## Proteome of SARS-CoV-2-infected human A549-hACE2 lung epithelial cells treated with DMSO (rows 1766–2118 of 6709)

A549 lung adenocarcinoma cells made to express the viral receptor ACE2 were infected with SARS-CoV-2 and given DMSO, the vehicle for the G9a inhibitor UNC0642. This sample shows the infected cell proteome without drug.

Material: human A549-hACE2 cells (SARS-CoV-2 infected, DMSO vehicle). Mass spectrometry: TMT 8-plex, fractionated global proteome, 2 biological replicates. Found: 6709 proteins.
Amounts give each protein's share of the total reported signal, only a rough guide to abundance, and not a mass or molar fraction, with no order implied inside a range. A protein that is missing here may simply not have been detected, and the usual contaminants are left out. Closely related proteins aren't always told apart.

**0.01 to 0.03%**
gene	matched_species
AACS	Homo sapiens
AARSD1	Homo sapiens
AASDHPPT	Homo sapiens
ABCF3	Homo sapiens
ABI1	Homo sapiens
ACOX1	Homo sapiens
ACP1	Homo sapiens
ACSL1	Homo sapiens
ACTR10	Homo sapiens
ADD1	Homo sapiens
ADGRL2	Homo sapiens
ADRM1	Homo sapiens
AFDN	Homo sapiens
ALDH3B1	Homo sapiens
ALDH4A1	Homo sapiens
ALDH5A1	Homo sapiens
ANXA13	Homo sapiens
APPL2	Homo sapiens
ARAF	Homo sapiens
ARF5	Homo sapiens
ARFGEF2	Homo sapiens
ARHGAP18	Homo sapiens
ARHGEF7	Homo sapiens
ARPC3	Homo sapiens
ARPC4	Homo sapiens
ASH2L	Homo sapiens
ATAD1	Homo sapiens
ATAD2	Homo sapiens
ATP1B1	Homo sapiens
ATP6V0D1	Homo sapiens
ATP6V1E1	Homo sapiens
ATP6V1H	Homo sapiens
ATXN2	Homo sapiens
BCAT2	Homo sapiens
BICC1	Homo sapiens
BOD1L1	Homo sapiens
BRD4	Homo sapiens
BSG	Homo sapiens
BTF3L4	Homo sapiens
CAB39	Homo sapiens
CASP8	Homo sapiens
CAVIN2	Homo sapiens
CBX8	Homo sapiens
CCDC22	Homo sapiens
CCDC86	Homo sapiens
CD63	Homo sapiens
CEP170	Homo sapiens
CETN2	Homo sapiens
CHD1	Homo sapiens
CHD1L	Homo sapiens
CHMP1B	Homo sapiens
CHMP5	Homo sapiens
CHP1	Homo sapiens
CKMT1A	Homo sapiens
CLASP1	Homo sapiens
CLTB	Homo sapiens
CMPK1	Homo sapiens
CNBP	Homo sapiens
CNN3	Homo sapiens
COG5	Homo sapiens
COG7	Homo sapiens
COMMD3-BMI1	Homo sapiens
COPG2	Homo sapiens
COPZ1	Homo sapiens
COX6C	Homo sapiens
CPPED1	Homo sapiens
CRNKL1	Homo sapiens
CSNK1A1	Homo sapiens
CSNK2A2	Homo sapiens
CSNK2B	Homo sapiens
CSTB	Homo sapiens
CSTF1	Homo sapiens
CSTF2T	Homo sapiens
CTBP2	Homo sapiens
CTH	Homo sapiens
CTNNBL1	Homo sapiens
CTSL	Homo sapiens
CYP24A1	Homo sapiens
DBNL	Homo sapiens
DCAF13	Homo sapiens
DCBLD2	Homo sapiens
DCTN3	Homo sapiens
DCUN1D1	Homo sapiens
DDT/DDTL	Homo sapiens
DDX56	Homo sapiens
DENR	Homo sapiens
DHCR7	Homo sapiens
DHFR	Homo sapiens
DHX57	Homo sapiens
DHX8	Homo sapiens
DRG1	Homo sapiens
DRG2	Homo sapiens
EARS2	Homo sapiens
EDF1	Homo sapiens
EGLN1	Homo sapiens
EHD4	Homo sapiens
EIF2B1	Homo sapiens
EIF2B3	Homo sapiens
EML2	Homo sapiens
ENO3	Homo sapiens
ENSA	Homo sapiens
ERGIC1	Homo sapiens
ERLIN1	Homo sapiens
ERMP1	Homo sapiens
ETHE1	Homo sapiens
EXOC2	Homo sapiens
EXOC3	Homo sapiens
EXOC6	Homo sapiens
EXOC8	Homo sapiens
F11R	Homo sapiens
FAF1	Homo sapiens
FAM136A	Homo sapiens
FAM162A	Homo sapiens
FAM3C	Homo sapiens
FAM50A	Homo sapiens
FAM83H	Homo sapiens
FAR1	Homo sapiens
FECH	Homo sapiens
FKBP15	Homo sapiens
FKBP1A	Homo sapiens
FKBP5	Homo sapiens
FMNL1	Homo sapiens
GAA	Homo sapiens
GALK2	Homo sapiens
GALM	Homo sapiens
GCC2	Homo sapiens
GEMIN4	Homo sapiens
GGT1/GGT3P/GGT2P	Homo sapiens
GMPPB	Homo sapiens
GNS	Homo sapiens
GOLGA2	Homo sapiens
GOPC	Homo sapiens
GSK3A	Homo sapiens
GTF2E2	Homo sapiens
GTF2F2	Homo sapiens
GYS1	Homo sapiens
H1-4	Homo sapiens
HACD3	Homo sapiens
HADH	Homo sapiens
HAUS6	Homo sapiens
HDAC2	Homo sapiens
HDGFL2	Homo sapiens
HDHD5	Homo sapiens
HIBCH	Homo sapiens
HMBS	Homo sapiens
HNRNPLL	Homo sapiens
HS1BP3	Homo sapiens
HSPA14	Homo sapiens
ILVBL	Homo sapiens
INTS1	Homo sapiens
INTS13	Homo sapiens
IRF2BP1	Homo sapiens
JMJD6	Homo sapiens
JPT1	Homo sapiens
JPT2	Homo sapiens
KANK2	Homo sapiens
KDM1A	Homo sapiens
KIFC3	Homo sapiens
LACTB	Homo sapiens
LANCL1	Homo sapiens
LARS2	Homo sapiens
LEMD2	Homo sapiens
LEMD3	Homo sapiens
LIMA1	Homo sapiens
LIMD1	Homo sapiens
LPCAT1	Homo sapiens
LSG1	Homo sapiens
LYPLA1	Homo sapiens
MACROH2A2	Homo sapiens
MALT1	Homo sapiens
MAN2A1	Homo sapiens
MAVS	Homo sapiens
MCMBP	Homo sapiens
METTL3	Homo sapiens
MGST1	Homo sapiens
MIA2	Homo sapiens
MINPP1	Homo sapiens
MOGS	Homo sapiens
MPHOSPH10	Homo sapiens
MPST	Homo sapiens
MRPL24	Homo sapiens
MRPL44	Homo sapiens
MRPL45	Homo sapiens
MT-CO2	Homo sapiens
MTPAP	Homo sapiens
MYL6B	Homo sapiens
NAA35	Homo sapiens
NCK1	Homo sapiens
NDUFA4	Homo sapiens
NDUFAB1	Homo sapiens
NDUFS8	Homo sapiens
NDUFV2	Homo sapiens
NF1	Homo sapiens
NFKB2	Homo sapiens
NHERF1	Homo sapiens
NIPSNAP2	Homo sapiens
NSUN5	Homo sapiens
NT5C3A	Homo sapiens
NUMB	Homo sapiens
NUP54	Homo sapiens
ORF3a	Severe acute respiratory syndrome coronavirus 2
OS9	Homo sapiens
OXA1L	Homo sapiens
P4HA2	Homo sapiens
PACS1	Homo sapiens
PAF1	Homo sapiens
PALS2	Homo sapiens
PARP14	Homo sapiens
PAWR	Homo sapiens
PBDC1	Homo sapiens
PCCA	Homo sapiens
PCNP	Homo sapiens
PDAP1	Homo sapiens
PDZD8	Homo sapiens
PES1	Homo sapiens
PHF6	Homo sapiens
PHLDB2	Homo sapiens
PIN4	Homo sapiens
PLCB3	Homo sapiens
PLCG1	Homo sapiens
PLD3	Homo sapiens
PLOD3	Homo sapiens
PLPBP	Homo sapiens
PMVK	Homo sapiens
POGZ	Homo sapiens
POP1	Homo sapiens
PPCS	Homo sapiens
PPFIA1	Homo sapiens
PPFIBP1	Homo sapiens
PPIE	Homo sapiens
PPIF	Homo sapiens
PPIP5K2	Homo sapiens
PPM1A	Homo sapiens
PPP1R10	Homo sapiens
PPP2R5E	Homo sapiens
PPP4R2	Homo sapiens
PPP6C	Homo sapiens
PRC1	Homo sapiens
PRKCA	Homo sapiens
PRKCI	Homo sapiens
PRKRA	Homo sapiens
PRPF31	Homo sapiens
PRPSAP1	Homo sapiens
PSMB4	Homo sapiens
PTCD1	Homo sapiens
PTK2	Homo sapiens
PTPA	Homo sapiens
PTPN12	Homo sapiens
PTRHD1	Homo sapiens
PUM1	Homo sapiens
PWP1	Homo sapiens
RAB12	Homo sapiens
RAB21	Homo sapiens
RAB34	Homo sapiens
RABL6	Homo sapiens
RAD21	Homo sapiens
RALA	Homo sapiens
RB1	Homo sapiens
RB1CC1	Homo sapiens
RBM17	Homo sapiens
RBM26	Homo sapiens
RBM27	Homo sapiens
RCOR1	Homo sapiens
RFC2	Homo sapiens
RHOG	Homo sapiens
RIC8A	Homo sapiens
RPL19	Homo sapiens
RPS10	Homo sapiens
RPS20	Homo sapiens
RRAS	Homo sapiens
RRP1	Homo sapiens
SAFB2	Homo sapiens
SCAF11	Homo sapiens
SCAMP3	Homo sapiens
SCYL1	Homo sapiens
SDF4	Homo sapiens
SDSL	Homo sapiens
SEC24A	Homo sapiens
SEH1L	Homo sapiens
SEL1L	Homo sapiens
SF3A2	Homo sapiens
SH2D4A	Homo sapiens
SH3BGRL	Homo sapiens
SH3BP4	Homo sapiens
SH3KBP1	Homo sapiens
SIN3A	Homo sapiens
SLC27A4	Homo sapiens
SLC30A1	Homo sapiens
SLC4A1AP	Homo sapiens
SLC4A2	Homo sapiens
SMAD2	Homo sapiens
SMARCE1	Homo sapiens
SNRPB/SNRPN	Homo sapiens
SNX12	Homo sapiens
SPAG7	Homo sapiens
SPATS2	Homo sapiens
SPECC1L	Homo sapiens
SPTLC2	Homo sapiens
SQLE	Homo sapiens
SRM	Homo sapiens
SRPRB	Homo sapiens
SRSF5	Homo sapiens
STAU2	Homo sapiens
STUB1	Homo sapiens
STXBP2	Homo sapiens
STXBP3	Homo sapiens
SUGP2	Homo sapiens
SULT2B1	Homo sapiens
SYNRG	Homo sapiens
TACC1	Homo sapiens
TAOK1	Homo sapiens
TARDBP	Homo sapiens
TBC1D2	Homo sapiens
TBC1D5	Homo sapiens
TBK1	Homo sapiens
TEX264	Homo sapiens
TFAM	Homo sapiens
TIAL1	Homo sapiens
TM9SF2	Homo sapiens
TMED2	Homo sapiens
TMED7	Homo sapiens
TMF1	Homo sapiens
TMX1	Homo sapiens
TOLLIP	Homo sapiens
TRAF2	Homo sapiens
TRIP12	Homo sapiens
TSR1	Homo sapiens
TST	Homo sapiens
TTC1	Homo sapiens
TTLL12	Homo sapiens
TUBB3	Homo sapiens
TUBGCP2	Homo sapiens
TXLNG	Homo sapiens
UBAP2	Homo sapiens
UBE2I	Homo sapiens
UBE2M	Homo sapiens
UQCRH/UQCRHL	Homo sapiens
USP39	Homo sapiens
VAC14	Homo sapiens
VAMP7	Homo sapiens
VIRMA	Homo sapiens
VPS45	Homo sapiens
VRK1	Homo sapiens
VTA1	Homo sapiens
WTAP	Homo sapiens
XAB2	Homo sapiens
YBX3	Homo sapiens
ZC3H14	Homo sapiens
ZC3H7A	Homo sapiens
ZMYM3	Homo sapiens
ZNF326	Homo sapiens
ZNF598	Homo sapiens
ZPR1	Homo sapiens